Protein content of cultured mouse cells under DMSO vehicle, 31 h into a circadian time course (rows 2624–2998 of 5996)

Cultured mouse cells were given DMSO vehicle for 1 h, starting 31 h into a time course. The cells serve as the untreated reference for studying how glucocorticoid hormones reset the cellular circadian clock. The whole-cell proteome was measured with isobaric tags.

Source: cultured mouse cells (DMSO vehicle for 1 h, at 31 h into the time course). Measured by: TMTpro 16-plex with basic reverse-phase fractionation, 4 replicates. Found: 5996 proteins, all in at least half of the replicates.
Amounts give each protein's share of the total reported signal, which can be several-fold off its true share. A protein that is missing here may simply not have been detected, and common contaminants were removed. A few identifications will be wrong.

2624. Stat6; 89 ppm
2625. Ssr3; 89 ppm
2626. Marchf5; 89 ppm
2627. Wapl; 88 ppm
2628. Cdh1; 88 ppm
2629. Col4a5; 88 ppm
2630. Cdk6; 88 ppm
2631. Taok3; 88 ppm
2632. H2ax; 88 ppm
2633. Mrpl58; 88 ppm
2634. Nubp1; 88 ppm
2635. Atg16l1; 88 ppm
2636. Ppil1; 88 ppm
2637. U2af1; 88 ppm
2638. Rps27a; 88 ppm
2639. Git1; 88 ppm
2640. Ccdc186; 88 ppm
2641. Afap1l2; 88 ppm
2642. Mrps5; 87 ppm
2643. Nmd3; 87 ppm
2644. Ints1; 87 ppm
2645. Gtf2b; 87 ppm
2646. Cpsf2; 87 ppm
2647. Arglu1; 87 ppm
2648. Rbsn; 87 ppm
2649. Dis3; 87 ppm
2650. Dctn5; 87 ppm
2651. Clu; 87 ppm
2652. Rabl3; 87 ppm
2653. Thtpa; 87 ppm
2654. Rmc1; 87 ppm
2655. Rab33b; 87 ppm
2656. Memo1; 87 ppm
2657. Stx4; 87 ppm
2658. Msh6; 86 ppm
2659. Pfdn1; 86 ppm
2660. Ebna1bp2; 86 ppm
2661. Dpy19l4; 86 ppm
2662. Clec2d; 86 ppm
2663. Pnpla6; 86 ppm
2664. Pon2; 86 ppm
2665. Tars2; 86 ppm
2666. Cldnd1; 86 ppm
2667. Tbc1d10b; 86 ppm
2668. Ptgr2; 86 ppm
2669. Ncor1; 86 ppm
2670. Cd34; 86 ppm
2671. Ermp1; 86 ppm
2672. Tomm34; 86 ppm
2673. Gorab; 86 ppm
2674. Cyc1; 86 ppm
2675. Crbn; 86 ppm
2676. Clpp; 86 ppm
2677. Taf15; 86 ppm
2678. Gtf2f2; 86 ppm
2679. Pycr3; 85 ppm
2680. Trpm7; 85 ppm
2681. Gosr1; 85 ppm
2682. Slc35e3; 85 ppm
2683. Raf1; 85 ppm
2684. Cyb5r1; 85 ppm
2685. Apool; 85 ppm
2686. Ppp3ca; 85 ppm
2687. Pfkp; 85 ppm
2688. Shtn1; 85 ppm
2689. Cd248; 85 ppm
2690. Mbp; 85 ppm
2691. Rexo2; 85 ppm
2692. Tle3; 85 ppm
2693. Rpl37a; 85 ppm
2694. Naa35; 85 ppm
2695. Mark2; 85 ppm
2696. Eny2; 85 ppm
2697. Kif3b; 85 ppm
2698. Psmb6; 85 ppm
2699. Setd2; 85 ppm
2700. Hmgcl; 85 ppm
2701. Arhgap21; 85 ppm
2702. Fzd2; 85 ppm
2703. Msto1; 84 ppm
2704. Tmem63a; 84 ppm
2705. Ascc2; 84 ppm
2706. Q91V76 Ester hydrolase C11orf54 homolog; 84 ppm
2707. Elavl1; 84 ppm
2708. Morf4l1; 84 ppm
2709. Prnp; 84 ppm
2710. Sdf2l1; 84 ppm
2711. Ube3a; 84 ppm
2712. Mical3; 84 ppm
2713. Rmdn3; 84 ppm
2714. Mast4; 84 ppm
2715. Sfxn2; 84 ppm
2716. Hagh; 84 ppm
2717. Kpna3; 84 ppm
2718. Eif2b3; 84 ppm
2719. Anapc4; 84 ppm
2720. Tpt1; 84 ppm
2721. Ndufs4; 84 ppm
2722. Pofut2; 84 ppm
2723. Tsr1; 84 ppm
2724. Srsf6; 84 ppm
2725. Gprc5a; 84 ppm
2726. Mfge8; 84 ppm
2727. Cmpk2; 84 ppm
2728. Apip; 84 ppm
2729. Irf2bpl; 83 ppm
2730. Vav2; 83 ppm
2731. Tmx1; 83 ppm
2732. Ifitm2; 83 ppm
2733. Mmp14; 83 ppm
2734. Prepl; 83 ppm
2735. Idi1; 83 ppm
2736. Uri1; 83 ppm
2737. Usp10; 83 ppm
2738. Dcbld2; 83 ppm
2739. Ccdc51; 83 ppm
2740. Polr1a; 83 ppm
2741. Smarce1; 83 ppm
2742. Ccs; 82 ppm
2743. Pus7; 82 ppm
2744. Atp5f1d; 82 ppm
2745. Snta1; 82 ppm
2746. H3-5; 82 ppm
2747. Uhrf2; 82 ppm
2748. Sdsl; 82 ppm
2749. Gys1; 82 ppm
2750. Tom1l2; 82 ppm
2751. Pcid2; 82 ppm
2752. Dcaf13; 82 ppm
2753. Armc10; 82 ppm
2754. Stx17; 82 ppm
2755. Crip2; 82 ppm
2756. Wbp2; 82 ppm
2757. Riok1; 82 ppm
2758. Casp12; 82 ppm
2759. Gbp3; 82 ppm
2760. Sh3pxd2a; 82 ppm
2761. Eng; 82 ppm
2762. Trappc3; 82 ppm
2763. Capza1; 81 ppm
2764. Mpp1; 81 ppm
2765. Lrch3; 81 ppm
2766. Snrpg; 81 ppm
2767. Atm; 81 ppm
2768. Mrpl22; 81 ppm
2769. Mon2; 81 ppm
2770. Map3k2; 81 ppm
2771. Uqcrq; 81 ppm
2772. Anapc5; 81 ppm
2773. Adam9; 81 ppm
2774. Tmed3; 81 ppm
2775. Angel2; 80 ppm
2776. Bicd2; 80 ppm
2777. Pelo; 80 ppm
2778. Utp6; 80 ppm
2779. Pald1; 80 ppm
2780. Ncor2; 80 ppm
2781. Cirbp; 80 ppm
2782. Sulf1; 80 ppm
2783. Chchd4; 80 ppm
2784. Tmem175; 80 ppm
2785. Cstf3; 80 ppm
2786. Erp29; 80 ppm
2787. Znf346; 80 ppm
2788. Vamp3; 80 ppm
2789. Prkacb; 80 ppm
2790. Psmd7; 80 ppm
2791. Micall1; 80 ppm
2792. Csrp2; 80 ppm
2793. Ppp2r2a; 80 ppm
2794. Champ1; 80 ppm
2795. Ctdp1; 80 ppm
2796. Tmem192; 80 ppm
2797. P10404 MLV-related proviral Env polyprotein; 79 ppm
2798. Rint1; 79 ppm
2799. Tspan15; 79 ppm
2800. Ppp6r2; 79 ppm
2801. Pak4; 79 ppm
2802. Rbpj; 79 ppm
2803. Ethe1; 79 ppm
2804. Larp7; 79 ppm
2805. Numb; 79 ppm
2806. Dapk3; 79 ppm
2807. Polr2g; 79 ppm
2808. Utp4; 79 ppm
2809. Plekha7; 79 ppm
2810. Pde4dip; 79 ppm
2811. Abraxas2; 79 ppm
2812. Gnai3; 79 ppm
2813. Pik3r1; 79 ppm
2814. Nav1; 79 ppm
2815. Ccdc124; 78 ppm
2816. Nek7; 78 ppm
2817. Gtf3c1; 78 ppm
2818. Smarcad1; 78 ppm
2819. Lemd2; 78 ppm
2820. Tomm40; 78 ppm
2821. Lrrc8c; 78 ppm
2822. Pip4p1; 78 ppm
2823. Odr4; 78 ppm
2824. Fkbp1a; 78 ppm
2825. Acp6; 78 ppm
2826. Cnot11; 78 ppm
2827. Papola; 78 ppm
2828. Srsf7; 78 ppm
2829. Pabpn1; 78 ppm
2830. Ldlr; 78 ppm
2831. Stard13; 78 ppm
2832. Thumpd2; 77 ppm
2833. Eif2b4; 77 ppm
2834. Rcn3; 77 ppm
2835. Fbxw11; 77 ppm
2836. Pam16; 77 ppm
2837. Mrps26; 77 ppm
2838. D17h6s53e; 77 ppm
2839. Atp5me; 77 ppm
2840. Rab27b; 77 ppm
2841. Gopc; 77 ppm
2842. Irf3; 77 ppm
2843. Uba5; 77 ppm
2844. Abca1; 77 ppm
2845. Ppp4r3b; 77 ppm
2846. Cgn; 77 ppm
2847. Thoc5; 77 ppm
2848. Smarcb1; 77 ppm
2849. Arhgap10; 77 ppm
2850. Ralgapa1; 77 ppm
2851. Ubap1; 77 ppm
2852. Mcm4; 77 ppm
2853. Ddx24; 77 ppm
2854. Myo5b; 77 ppm
2855. Fblim1; 77 ppm
2856. Rbm27; 77 ppm
2857. Antxr1; 76 ppm
2858. Mavs; 76 ppm
2859. Slc31a1; 76 ppm
2860. Eif2ak2; 76 ppm
2861. Hint3; 76 ppm
2862. Lactb; 76 ppm
2863. Supv3l1; 76 ppm
2864. Lyar; 76 ppm
2865. Atp6v1d; 76 ppm
2866. Nfu1; 76 ppm
2867. Rab12; 76 ppm
2868. Rab3b; 76 ppm
2869. Tmem33; 76 ppm
2870. Pes1; 76 ppm
2871. Snrpd2; 76 ppm
2872. Trim16; 76 ppm
2873. Stx12; 76 ppm
2874. Mpp7; 76 ppm
2875. Dnpep; 76 ppm
2876. Trappc9; 76 ppm
2877. Acsl3; 76 ppm
2878. Snx17; 76 ppm
2879. Chd3; 76 ppm
2880. Tor4a; 76 ppm
2881. Dnajb1; 76 ppm
2882. Psmb2; 76 ppm
2883. Git2; 76 ppm
2884. Arhgap29; 76 ppm
2885. Wdr36; 76 ppm
2886. Cd47; 75 ppm
2887. Pqbp1; 75 ppm
2888. Pym1; 75 ppm
2889. Slc20a2; 75 ppm
2890. Ttn; 75 ppm
2891. Mapk14; 75 ppm
2892. Arvcf; 75 ppm
2893. Cyb5b; 75 ppm
2894. Utp18; 75 ppm
2895. Babam2; 75 ppm
2896. Rdh14; 75 ppm
2897. Tmem181a; 75 ppm
2898. Utp14a; 75 ppm
2899. Dnaja3; 75 ppm
2900. Baiap2l1; 75 ppm
2901. Exosc5; 75 ppm
2902. Tia1; 75 ppm
2903. Fmo2; 75 ppm
2904. Lzic; 75 ppm
2905. Appl1; 74 ppm
2906. Cnot2; 74 ppm
2907. Pop1; 74 ppm
2908. Naa50; 74 ppm
2909. Gab1; 74 ppm
2910. Parp14; 74 ppm
2911. Naa10; 74 ppm
2912. Znf800; 74 ppm
2913. Fmo4; 74 ppm
2914. Gbp2; 74 ppm
2915. Wdr81; 74 ppm
2916. Trim33; 74 ppm
2917. Mrps30; 74 ppm
2918. Trip4; 74 ppm
2919. Fstl1; 74 ppm
2920. Timm8b; 74 ppm
2921. Zfpm2; 74 ppm
2922. Ift140; 74 ppm
2923. Vcan; 74 ppm
2924. C2cd5; 74 ppm
2925. Scaf1; 74 ppm
2926. Ndufa6; 74 ppm
2927. Map2k3; 74 ppm
2928. Ssr1; 74 ppm
2929. Rab5c; 74 ppm
2930. Mtch1; 74 ppm
2931. Psma2; 74 ppm
2932. Mki67; 74 ppm
2933. Arfgef1; 74 ppm
2934. Xpot; 74 ppm
2935. Eml3; 74 ppm
2936. Necap2; 74 ppm
2937. Stx16; 74 ppm
2938. Gstt3; 74 ppm
2939. Alg5; 74 ppm
2940. Tbc1d2; 74 ppm
2941. Dpm1; 74 ppm
2942. Fosl2; 74 ppm
2943. Stx8; 73 ppm
2944. Isoc1; 73 ppm
2945. Mpc2; 73 ppm
2946. Slc35d1; 73 ppm
2947. Bax; 73 ppm
2948. Lsm7; 73 ppm
2949. Clcc1; 73 ppm
2950. Chmp2a; 73 ppm
2951. Clip2; 73 ppm
2952. Psmd9; 73 ppm
2953. Znf706; 73 ppm
2954. Gnaq; 73 ppm
2955. Pdcl3; 73 ppm
2956. Mmab; 73 ppm
2957. Gmpr; 73 ppm
2958. Ube4a; 73 ppm
2959. Tmppe; 73 ppm
2960. Stk24; 73 ppm
2961. Serpinb9b; 72 ppm
2962. Itch; 72 ppm
2963. Sqstm1; 72 ppm
2964. Znf598; 72 ppm
2965. Adar; 72 ppm
2966. Zc3h14; 72 ppm
2967. Ehbp1l1; 72 ppm
2968. Lgals8; 72 ppm
2969. Sec11a; 72 ppm
2970. Galk1; 72 ppm
2971. Dgat1; 72 ppm
2972. Ssr4; 72 ppm
2973. Vps8; 72 ppm
2974. Itgb3; 72 ppm
2975. Xrcc6; 72 ppm
2976. Kdm1a; 72 ppm
2977. Senp7; 72 ppm
2978. Gorasp1; 72 ppm
2979. Dcxr; 72 ppm
2980. Ndufa2; 72 ppm
2981. Psd3; 71 ppm
2982. Nectin2; 71 ppm
2983. Carnmt1; 71 ppm
2984. Rhoa; 71 ppm
2985. Ccdc134; 71 ppm
2986. Mgat1; 71 ppm
2987. Gps1; 71 ppm
2988. Asrgl1; 71 ppm
2989. Acot8; 71 ppm
2990. Strip1; 71 ppm
2991. Inpp1; 71 ppm
2992. Gmpr2; 71 ppm
2993. Rfc1; 71 ppm
2994. Alyref; 71 ppm
2995. Stard10; 71 ppm
2996. Cpox; 71 ppm
2997. Skic8; 71 ppm
2998. Glt8d1; 71 ppm